# CTHT_0001410 (37S ribosomal protein S25, mitochondrial), Chaetomium thermophilum

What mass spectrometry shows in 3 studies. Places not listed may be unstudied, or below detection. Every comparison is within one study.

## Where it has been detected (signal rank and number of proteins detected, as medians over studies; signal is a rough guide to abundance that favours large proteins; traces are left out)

cultured cells: #1800 of 5000 (1 study)
mycelium: #2400 of 3700 (1 study)

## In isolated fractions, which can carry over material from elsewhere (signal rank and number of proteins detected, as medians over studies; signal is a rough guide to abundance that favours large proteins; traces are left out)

cultured cells, high-molecular-weight SEC fractions: #470 of 3000 (1 study)